Ociad1 – OCIA domain-containing protein 1 in Bos taurus

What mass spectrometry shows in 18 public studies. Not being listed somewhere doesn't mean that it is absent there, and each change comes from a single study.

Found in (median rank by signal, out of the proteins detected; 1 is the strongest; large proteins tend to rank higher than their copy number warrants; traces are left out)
testis | no. 500 of 4400 (1 study)
embryo | no. 360 of 1700 (1 study)
4-6 cell embryo | no. 420 of 1600 (1 study)
8-12 cell embryo | no. 420 of 1600 (1 study)
blastocyst | no. 590 of 2000 (1 study)
sperm | no. 560 of 1700 (3 studies, 500 to 670)
kidney | no. 1100 of 5200 (1 study)
liver | no. 460 of 720 (1 study)
myoblasts | no. 1300 of 4800 (1 study)
cumulus cells | no. 960 of 2100 (1 study)
cerebral cortex | no. 790 of 1200 (1 study)
anterior pituitary | no. 1400 of 3800 (1 study)
arcuate nucleus | no. 1800 of 4300 (1 study)
rumen epithelium | no. 1600 of 3000 (1 study)
granulosa cells | no. 2800 of 4100 (1 study)

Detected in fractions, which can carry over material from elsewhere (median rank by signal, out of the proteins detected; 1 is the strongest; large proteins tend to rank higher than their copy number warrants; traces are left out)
heart, mitochondria | no. 200 of 3500 (1 study)
rod outer segments, membranes | no. 710 of 2900 (1 study)

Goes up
pregnancy month 1-2 vs estrous cycle day 8-12 [corpus luteum of German Fleckvieh dairy cows]: 1.8-fold (n=8)
conventional differentiation medium vs undifferentiated myoblasts in myoblast medium [primary bovine myoblast lines derived from skeletal muscle and expanded in culture]: 1.4-fold (n=2)